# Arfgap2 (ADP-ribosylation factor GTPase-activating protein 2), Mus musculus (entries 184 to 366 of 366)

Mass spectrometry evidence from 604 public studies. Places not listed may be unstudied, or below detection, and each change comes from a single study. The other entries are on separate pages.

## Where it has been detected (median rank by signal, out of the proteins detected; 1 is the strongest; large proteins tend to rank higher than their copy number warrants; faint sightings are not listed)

- peripheral nerve — #1700 of 2900 (1 study)
- NCU10K cells — #1900 of 3600 (1 study)
- pericytes — #2200 of 5000 (1 study)
- spinal cord — #1800 of 3300 (3 studies, 1600 to 2600)
- visceral adipose tissue — #2500 of 6300 (2 studies, 1600 to 3400)
- intestinal organoids — #2300 of 5300 (2 studies, 2200 to 2400)
- C2C12 myotubes — #2000 of 3800 (3 studies, 1600 to 2500)
- 3T3-L1 adipocytes — #1700 of 3000 (1 study)
- tibialis anterior muscle — #1600 of 2500 (2 studies, 1300 to 1900)
- large intestine — #2800 of 7300 (1 study)
- Hoxb8-FL cells — #1700 of 2600 (1 study)
- hematopoietic progenitor cells — #2600 of 6600 (1 study)
- small intestine — #2500 of 6000 (2 studies, 2100 to 3000)
- sciatic nerve — #2400 of 5500 (6 studies, 1800 to 3000)
- forebrain excitatory neurons — #2200 of 4700 (1 study)
- midbrain — #2300 of 5100 (1 study)
- Pfa1 embryonic fibroblasts — #1700 of 2800 (1 study)
- subcutaneous white adipose tissue — #2600 of 6100 (3 studies, 2500 to 3700)
- lung neutrophils — #2000 of 3800 (1 study)
- synovial fluid cells — #1800 of 3100 (1 study)
- jejunum — #2400 of 5400 (3 studies, 1300 to 2600)
- forepaw — #1900 of 3500 (1 study)
- tendon — #2000 of 3600 (1 study)
- nucleus pulposus — #2200 of 4300 (1 study)
- Purkinje cells — #1700 of 2600 (1 study)
- lung fibroblasts — #2800 of 7100 (1 study)
- blood basophils — #2100 of 3700 (1 study)
- Hoxb8-derived neutrophils — #2100 of 3900 (1 study)
- striatum — #2600 of 5700 (7 studies, 1300 to 3500)
- calvaria — #2300 of 4600 (1 study)
- intestinal epithelial cells — #2900 of 7300 (1 study)
- MIN6 cells — #3200 of 8300 (1 study)
- pancreatic cancer cells — #2900 of 7100 (1 study)
- calvarial osteoblasts — #2400 of 4800 (1 study)
- kidney glomerulus — #3300 of 8800 (1 study)
- embryo head — #3000 of 7400 (1 study)
- cardiomyocytes — #2700 of 5800 (2 studies, 2200 to 3200)
- frontal cortex — #2600 of 5400 (2 studies, 2000 to 3200)
- olfactory bulb — #2600 of 5200 (2 studies, 1800 to 3400)
- pluripotent stem cells — #3000 of 7000 (1 study)
- mini-oocytes — #2800 of 6000 (1 study)
- hypothalamus — #2900 of 6300 (5 studies, 1700 to 3700)
- hippocampal CA pyramidal cell layer — #2200 of 3800 (1 study)
- kidney medullary cells — #2400 of 4200 (1 study)
- nucleus accumbens — #2700 of 5400 (1 study)
- hippocampus — #2600 of 5000 (27 studies, middle half 1800 to 3000)
- brainstem — #2600 of 5000 (2 studies, 2100 to 3100)
- aorta — #2500 of 4600 (2 studies, 2300 to 2800)
- spleen T cells — #2200 of 3300 (1 study)
- sperm — #2500 of 4600 (2 studies, 2500 to 2600)
- alveolar macrophages — #2400 of 4000 (1 study)
- primary neurons — #3600 of 9200 (1 study)
- subcutaneous adipose tissue — #3000 of 6200 (2 studies, 2500 to 3500)
- Y1 cells — #2200 of 3400 (1 study)
- embryonic stem cells — #2800 of 5300 (20 studies, middle half 2300 to 3000)
- gonadal white adipocytes — #3400 of 7600 (1 study)
- brain endothelial cells — #2900 of 5500 (3 studies, 1400 to 3300)
- colon — #2700 of 4800 (7 studies, 830 to 3800)
- full-grown oocytes — #2300 of 3400 (1 study)
- glomerular endothelial cells — #2500 of 4000 (1 study)
- hippocampal neurons — #3400 of 7300 (2 studies, 2900 to 3900)
- CGR8 cells — #3100 of 6000 (1 study)
- thoracic aorta — #3600 of 7900 (1 study)
- dentate gyrus granule cell layer — #2500 of 3700 (1 study)
- cortex — #3000 of 5400 (2 studies, 2900 to 3100)
- bone marrow — #3200 of 6200 (3 studies, 1500 to 3400)
- corpus callosum — #2900 of 5100 (2 studies, 2800 to 3000)
- proximal colon — #3200 of 5900 (1 study)
- late 2-cell embryo — #3000 of 5200 (2 studies, 2900 to 3200)
- gastruloids — #3000 of 5000 (1 study)
- spinal cord stem cell cultures — #3000 of 4900 (1 study)
- cortico-hippocampal neurons — #2700 of 3800 (1 study)
- distal colon — #3400 of 6000 (1 study)
- blood myeloid cells — #3400 of 6000 (1 study)
- late 1-cell embryo — #3300 of 5200 (2 studies, 3200 to 3400)
- preosteoclasts — #3400 of 5600 (1 study)
- ileum — #3600 of 6100 (1 study)
- astrocytes — #3900 of 6800 (2 studies, 3100 to 4700)

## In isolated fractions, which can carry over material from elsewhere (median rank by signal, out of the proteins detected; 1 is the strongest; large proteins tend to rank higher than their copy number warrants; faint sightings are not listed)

- bone marrow-derived dendritic cells, phagosomes — #220 of 2300 (1 study)
- liver, post-nuclear supernatant — #390 of 3800 (1 study)
- liver, extracellular matrix — #450 of 2800 (1 study)
- heart left ventricle, soluble fraction — #680 of 5500 (1 study)
- liver, nuclear extract — #760 of 6500 (1 study)
- liver, mitochondria — #470 of 2000 (1 study)
- blood plasma, extracellular vesicles — #440 of 1500 (1 study)
- GT1-7 cells, mitochondria — #740 of 3400 (1 study)
- heart, decellularized extracellular matrix — #710 of 2600 (1 study)
- bone marrow, membranes — #1400 of 8500 (1 study)
- liver, cytoplasm — #1300 of 6600 (1 study)
- kidney, nuclear extract — #1600 of 7200 (1 study)
- C2C12 cells, cytoplasm — #1700 of 6900 (1 study)
- bone marrow, cytoplasm — #1700 of 7300 (1 study)
- lung, nuclear extract — #1900 of 7400 (1 study)
- brain microvessels, microvascular fragments — #2600 of 9100 (1 study)

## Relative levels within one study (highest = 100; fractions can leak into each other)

- liver 100, brain 48, kidney 43
- thymus 100, spleen 46, kidney 15, lung 12
- blastocyst 100, morula 50, 8-cell embryo 38, 4-cell embryo 25, down to MII oocytes 18
- cultured microglia 100, BV-2 cells 82, microglia 41
- liver 100, brain 51, kidney 49
- liver 100, skeletal muscle 49, kidney 35, heart 32, down to spleen 16
- dorsal spinal cord 100, paw skin 94, sciatic nerve 55, dorsal root ganglion 47
- fractions of neural stem cells: whole 100, nucleus 59, cytosol 19

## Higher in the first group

- LPS + IL-4 stimulation vs naive, in primary B cells from mouse lymph nodes, activated in culture: 1.6-fold (n=3)
- LPS and IL-4 (24 h) vs naive, in CD19+ B cells sorted from lymph nodes of adult C57BL/6 mice: 1.6-fold (n=3)
- anti-CD40 (40 h) vs naive, in B cells purified from lymph nodes of adult C57BL/6 mice: 1.6-fold (n=3)
- anti-IgM (40 h) vs naive, in B cells purified from lymph nodes of adult C57BL/6 mice: 1.6-fold (n=3)
- anti-IgM + anti-CD40 (40 h) vs naive, in B cells purified from lymph nodes of adult C57BL/6 mice: 1.5-fold (n=3)
- blastocyst vs full-grown oocyte, in blastocysts from C57BL/6J female x PWK/PhJ male mice, cultured in vitro from 8-cell embryos vs full-grown oocytes of C57BL/6J female mice: 2.8-fold (n=2)
- Emc3 knockout vs floxed control, in brown adipose tissue of mice: 1.5-fold (n=3)
- epiblast-like cells (48 h differentiation) vs naive embryonic stem cells, both wild type, in epiblast-like cells differentiated for 48 h from mouse J1 embryonic stem cells vs naive mouse J1 embryonic stem cells cultured in 2i/LIF: 2-fold (n=3)
- 48 h vs 0 h, in mouse embryonic stem cell-derived gastruloids: 1.9-fold (n=3)
- 72 h vs 0 h, in mouse embryonic stem cell-derived gastruloids: 1.7-fold (n=3)
- 96 h vs 0 h, in mouse embryonic stem cell-derived gastruloids: 1.7-fold (n=3)
- 120 h vs 0 h, in mouse embryonic stem cell-derived gastruloids: 1.7-fold (n=3)
- ethanol vs untreated, in wild-type cells, in mouse kidney medullary (KM) cells: 2.3-fold (n=3)
- ethanol vs untreated, in Bbs4 knockout cells, in mouse kidney medullary (KM) cells: 1.9-fold (n=3)
- IL-4 vs untreated, in cultured primary mouse mast cells: 1.8-fold (n=4)
- IgE and IL-4 vs untreated, in cultured primary mouse mast cells: 1.6-fold (n=4)
- IL-4 and IL-33 vs untreated, in cultured primary mouse mast cells: 1.8-fold (n=4)
- IgE, IL-4 and IL-33 vs untreated, in cultured primary mouse mast cells: 1.6-fold (n=4)
- 4F mini-oocytes (day 21) vs in vivo fully grown oocytes, in oocyte-like cells (mini-oocytes) induced in culture from mouse embryonic stem cells vs fully grown oocytes collected from ovaries of mice: 2-fold (n=3)
- 8F mini-oocytes (day 21) vs in vivo fully grown oocytes, in oocyte-like cells (mini-oocytes) induced in culture from mouse embryonic stem cells vs fully grown oocytes collected from ovaries of mice: 2.4-fold (n=3)
- 24 h activation with anti-CD3/CD28 vs resting, young mice, in naive CD4+ T cells purified from spleens of mice: 1.6-fold (n=3)

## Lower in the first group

- methyl beta-cyclodextrin (6 h) vs vehicle, in membrane fraction of bone marrow cells from INR leukemic mice cultured ex vivo: 1.6-fold (n=3)
- CYLD-deficient vs wild-type, day 3 of reprogramming, in mouse embryonic fibroblasts and early iPSC colonies during reprogramming with Yamanaka factors: 1.9-fold (n=3)
- CYLD-deficient vs wild-type, day 4 of reprogramming, in mouse embryonic fibroblasts and early iPSC colonies during reprogramming with Yamanaka factors: 2-fold (n=3)
- postnatal day 1 vs embryonic day 15.5, wild type, in whole lenses of postnatal day 1 C57BL/6J mice vs whole lenses of embryonic day 15.5 C57BL/6J mice: 1.3-fold (n=3)
- osmotic stress (sucrose 450 mosm/L, 24 h) vs control medium, both mock transfected, in mouse embryonic fibroblast (MEF) cells: 2-fold (n=5)
- osmotic stress (sucrose 450 mosm/L, 24 h) vs control medium, both Bpgm knockdown, in mouse embryonic fibroblast (MEF) cells: 2.4-fold (n=5)
- postnatal day 15 vs day 10, in oocytes isolated from mouse ovaries: 1.7-fold (n=6)
- postnatal day 21 vs day 15, in oocytes isolated from mouse ovaries: 2.2-fold (n=6)
- 24 h 2D culture of primary hepatocytes vs whole liver, in primary hepatocytes isolated from liver of adult male C57BL/6NTac mice and 2D-cultured vs liver of adult male C57BL/6NTac mice: 1.9-fold (n=8)
- IFN-γ activation vs resting, in phagosomes isolated from RAW264.7 mouse macrophages: 1.9-fold (n=3)
- zygotene vs leptotene spermatocytes, in sorted male germ cells from mouse testis: 1.9-fold (n=3)

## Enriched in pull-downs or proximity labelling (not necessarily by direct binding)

- Myc-BirA*-TRIM9 deltaRING pull-down vs Myc-BirA* alone, in streptavidin pull-downs of biotinylated proteins from cultured mouse embryonic cortical neurons: 2.1-fold (n=2)
- GST-Zfp697 pull-down vs GST alone, in GST pull-downs from nuclear extracts of livers of adult male C57BL/6N mice: quantified only in GST-Zfp697 (n=3)
- gamma1-COP-ultraID pull-down vs Ago2-ultraID pull-down, mock-treated, in streptavidin pull-downs from mouse P19 cells expressing gamma1-COP-ultraID vs streptavidin pull-downs from mouse P19 cells expressing ultraID-Ago2: quantified only in gamma1-COP mock (n=3)
- gamma2-COP-ultraID pull-down vs Ago2-ultraID pull-down, mock-treated, in streptavidin pull-downs from mouse P19 cells expressing gamma2-COP-ultraID vs streptavidin pull-downs from mouse P19 cells expressing ultraID-Ago2: quantified only in gamma2-COP mock (n=3)
- Advillin-Cre TurboID vs Cre-negative control, both given biotin water, in streptavidin pull-downs from plantar paw skin of adult mice fed biotin water: 3.1-fold (n=9)
- PSD-targeted TurboID vs no TurboID, in streptavidin pull-downs from somatosensory cortex of Tlx3-Cre mice (layer 5 IT neurons): 2.6-fold (n=2)
- neurofascin-155-TurboID proximity labelling vs no-TurboID control, in streptavidin pull-downs from sternocleidomastoid muscle of biotin-injected mice: quantified only in Nfasc-TurboID (n=2)

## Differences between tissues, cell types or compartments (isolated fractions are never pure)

- cerebellum vs hippocampus, males, in Mus musculus synaptic membranes: 1.7-fold lower (n=4)
- distal vs proximal colon epithelium, in Mus musculus: 1.7-fold lower (n=4)
- dorsal spinal cord vs dorsal root ganglia, in Mus musculus: 2.1-fold higher (n=6)
- kidney vs liver, ZT4, in Mus musculus nuclear extract: 2.6-fold lower (n=3)
- kidney vs liver, ZT7, in Mus musculus nuclear extract: 3.3-fold lower (n=3)
- kidney vs liver, ZT10, in Mus musculus nuclear extract: 3.6-fold lower (n=3)
- liver vs brain, in Mus musculus: 2.1-fold higher (n=2)
- liver vs brain, in Mus musculus: 1.9-fold higher (n=2)
- lung vs liver, ZT7, in Mus musculus nuclear extract: 3.6-fold lower (n=3)
- lung vs liver, ZT10, in Mus musculus nuclear extract: 3.3-fold lower (n=3)
- mesangial cells vs endothelial cells, in Mus musculus: 2.1-fold lower (n=5)
- nucleus vs cytosol, in mouse neural stem cells: 3-fold higher (n=4)
- podocytes vs endothelial cells, in Mus musculus: 2-fold lower (n=5)
- TIS vs parental cell lysate, in Mus musculus T-cell blasts: 1.9-fold lower (n=3)
- exosomes vs parental cell lysate, in Mus musculus T-cell blasts: 13-fold lower (n=3)
- TIS vs parental cell lysate, in Mus musculus T-cell blasts: 7.7-fold lower (n=3)
- exosomes vs parental cell lysate, in Mus musculus T-cell blasts: 2.2-fold lower (n=3)
- tendon vs central muscle, in soleus muscle of mice, dissected into parts: 2.2-fold lower (n=4)
- tendon vs muscle-tendon junction, in soleus muscle of mice, dissected into parts: 2-fold lower (n=4)
- thymus vs spleen, in Mus musculus: 1.9-fold higher (n=3)

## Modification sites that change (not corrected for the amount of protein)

- S145 phosphorylation (Q99K28): TrkC D240A;D242A knock-in vs wild type, in cortex of 4-6 week-old mice: 1.6-fold lower (n=4)
- S239 phosphorylation (Q99K28): EPO vs untreated, wild-type JAK2, in mouse Ba/F3 pro-B cells expressing JAK2: 2.3-fold higher (n=4)
- S239 phosphorylation (Q99K28): ruxolitinib and EPO vs EPO alone, wild-type JAK2, in mouse Ba/F3 pro-B cells expressing JAK2: 2.9-fold lower (n=4)
- S239 phosphorylation (Q99K28): TrkC D240A;D242A knock-in vs wild type, in cortex of 4-6 week-old mice: 1.4-fold higher (n=4)
- S239 phosphorylation (Q99K28): etoposide (0.5 µM, 4 h) vs untreated, in mouse embryonic stem cells grown in SILAC medium: 2.1-fold lower (n=2)
- S239 phosphorylation (UID11146): 0.1 Gy X-rays vs unirradiated, 0.5 h after irradiation, in mouse IB10 embryonic stem cells: 1.9-fold higher (n=6)
- S239 phosphorylation (Q99K28): high KCl (56 mM, 5 min) vs low KCl (5.6 mM, 5 min), in cultured hippocampal neurons from mouse embryos (DIV21): 1.7-fold higher (n=4)
- S239 phosphorylation (Q99K28): TrkC D240A;D242A knock-in vs wild type, in hippocampus of 4-week-old mice: 1.3-fold higher (n=4)
- S239 phosphorylation (Q99K28): 32 °C vs 37 °C, both in 350 mOsm/l medium, in quiescent primary lung fibroblasts from mice, grown to confluence in culture: 2.1-fold lower (n=2)
- S339 phosphorylation (Q99K28): antimycin A vs untreated, both insulin-stimulated, in mouse 3T3-L1 adipocytes differentiated in culture: 1.9-fold higher (n=4)
- S339 phosphorylation (Q99K28): dexamethasone vs untreated, both unstimulated, in mouse 3T3-L1 adipocytes differentiated in culture: 1.9-fold higher (n=4)
- S339 phosphorylation (Q99K28): antimycin A vs untreated, both unstimulated, in mouse 3T3-L1 adipocytes differentiated in culture: 2.2-fold higher (n=4)
- S363 phosphorylation (Q99K28): insulin (100 nM, 10 min) vs no insulin, in MPQ-treated cells, in mouse 3T3-L1 adipocytes differentiated in culture: quantified only in MPQ insulin (n=4)
- S412 phosphorylation (Q99K28): high KCl (56 mM, 5 min) vs low KCl (5.6 mM, 5 min), in cultured hippocampal neurons from mouse embryos (DIV21): 2-fold higher (n=4)
- S431 phosphorylation (Q99K28): antimycin A vs untreated, both insulin-stimulated, in mouse 3T3-L1 adipocytes differentiated in culture: 2.3-fold lower (n=4)
- S431 phosphorylation (Q99K28): antimycin A vs untreated, both unstimulated, in mouse 3T3-L1 adipocytes differentiated in culture: 2.3-fold lower (n=4)
- S431 phosphorylation (Q99K28): BVD-523 vs no inhibitor, wild-type Erk1, day 3, in mouse NIH3T3 cell clones stably expressing human Erk1: 4.7-fold lower (n=3)
- S431 phosphorylation (Q99K28): BVD-523 vs no inhibitor, Erk1 R84S, day 3, in mouse NIH3T3 cell clones stably expressing human Erk1: 4.2-fold lower (n=3)
- S431 phosphorylation (Q99K28): Fgfr2 lacking exon 18 overexpression vs GFP, in mouse NMuMG mammary epithelial cells stably expressing the indicated construct: 2.4-fold higher (n=4)
- T241 phosphorylation (Q99K28): high KCl (56 mM, 5 min) vs low KCl (5.6 mM, 5 min), in cultured hippocampal neurons from mouse embryos (DIV21): 1.5-fold higher (n=4)
- Y277 phosphotyrosine (Q99K28): Fgfr2 lacking exon 18 vs full-length Fgfr2, in mouse NMuMG mammary epithelial cells stably expressing the indicated construct: 2-fold lower (n=3)
- Y444 phosphotyrosine (Q99K28): Fgfr2 lacking exon 18 vs full-length Fgfr2, in mouse NMuMG mammary epithelial cells stably expressing the indicated construct: 3.5-fold lower (n=3)